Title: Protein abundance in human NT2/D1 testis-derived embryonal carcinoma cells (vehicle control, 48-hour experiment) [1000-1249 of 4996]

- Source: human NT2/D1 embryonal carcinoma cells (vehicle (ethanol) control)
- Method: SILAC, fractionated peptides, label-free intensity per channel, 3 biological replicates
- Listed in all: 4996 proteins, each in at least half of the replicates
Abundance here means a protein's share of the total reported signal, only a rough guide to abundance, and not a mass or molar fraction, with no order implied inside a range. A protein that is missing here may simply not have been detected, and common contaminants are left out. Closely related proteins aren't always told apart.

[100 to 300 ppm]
AAAS; ACTR1A; ADRM1; AKR1A1; AP1G1; AP3D1; APEH; ARPC1B; ASL; ATAD3B; ATP1B3; ATXN2L; BAG2; BANF1; BLMH; BRDT; CARM1; CCDC102A; CCDC116; CCDC124; CD81; CELF1; CEP78; CKS1B; CMAS; COPG2; COPZ1; CORO1B; CPSF7.
CSRP2; CSTF2; CXADR; CYFIP1; CZIB; DHX30; DNAJB5; DYNC1I2; EIF3H; EIF3K; EIF5; EMG1; EML4; ERLIN2; EYA3; FADS2; FAM118B; FKBP8; FLII; GJA1; GLOD4; GRHPR; GSTO1; GTF3C4; H1-10; HEATR1; HNRNPLL; HSD17B12; IDE.
JPT1; JUP; KCTD20; KIF2C; LCMT1; LETM1; LMAN1; LRP1; LRPAP1; LTBP1; LUC7L; LY6K; LYAR; MAL; MAP4K4; MCTS1; MDK; METAP2; MSI1; MTA1; MTCH2; MTOR; MYO1B; MYO1D; NAT10; NCAPG; NEDD8; NT5DC2; NUP107.
NUP160; NUP210; NVL; OXSR1; P3H1; PCMT1; PDS5A; PEPD; PES1; PFN2; POGZ; POLR1A; POLR2A; PPP1CB; PPP1R12A; PPP1R14B; PPP1R8; PQBP1; PREP; PRKRA; PRMT5; PRPF3; PSMB4; PTPA; PTPRF; PUM1; PUS7; RAB14; RAB18.
RAP2C; RBM12; RFC4; RGS12; RNF20; RNPS1; RRP12; RRP9; SALL4; SAR1A; SEC23B; SEPTIN10; SF3A2; SF3B5; SF3B6; SH3BGRL3; SH3GL1; SMARCE1; SNU13; SNX12; SPTLC1; SRP68; SRP72; SRP9; STK24; STT3A; SUPT5H; SYNE1; TBCE.
TBL3; TMED10; TOMM34; TRMT10C; TSR1; TUBB2A; TUBG1/TUBG2; TWF2; UBE2K; UMPS; VAPB; WDR5; YTHDF3; ZC3H15; ZMYM3.

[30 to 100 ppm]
ARID3B; ARL3; ARPC3; BCAP31; C16orf89; C9orf78; CAPN2; CD300A; CDC73; CEBPZ; CHCHD3; CHMP2B/OPALIN/GARNL3/…; COPS3; COX6B1; CSTF1; CTBP1; CTPS2; CUL1; CYB5R3.
DENR; DNAJC2; DTYMK; EDF1; EIF2B2; ELAC2; EPB41; EXOSC10; FANCD2; GEMIN5; GLUL; GNL2; GORASP2; GPX1; GRWD1; HDAC1; HSPA14; IFTAP; LPGAT1.
MESD; MOGS; MPST; MTA2; MTA3; MVD; NAA50; NAXE; NHERF1; NUP214; NUP62; PALM2AKAP2; PDXDC1; PDXK; PFDN1; PGM2; PITPNB; PLEKHA5; PMPCB.
POLD1; PPP1CC; PSMA8/EVC2; PSMD5; PUM3; PYM1; QDPR; RAB5C; RALA; RPS6KA1; SAFB; SALL1; SCP2; SCRN1; SDCBP; SNRPG/SNRPGP15; SRRM1; STAT1; SUGP2.
TAGLN; TCOF1; THBS1; THUMPD1; TMEM109/ANKRD20A4P; TMEM235; TOP2B; TRIM33; TRIM4; UBE2E2; UCHL5; YAP1; YTHDF2; ZNF76/CD209.